**Caenorhabditis elegans skr-12, Skp1-related protein [G5EGD5]**

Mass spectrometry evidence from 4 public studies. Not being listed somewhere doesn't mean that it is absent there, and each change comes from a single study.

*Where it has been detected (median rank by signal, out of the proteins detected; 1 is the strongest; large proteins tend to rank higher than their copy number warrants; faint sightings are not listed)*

whole organism  no. 2000 of 3400 (2 studies, 1700 to 2400)

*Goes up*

ufd-3 mutant vs wild type, in whole Caenorhabditis elegans worms: 18x (n=3)
day 5 vs day 1 of adulthood, wild type, in whole adult C. elegans worms: 1.6x (n=4)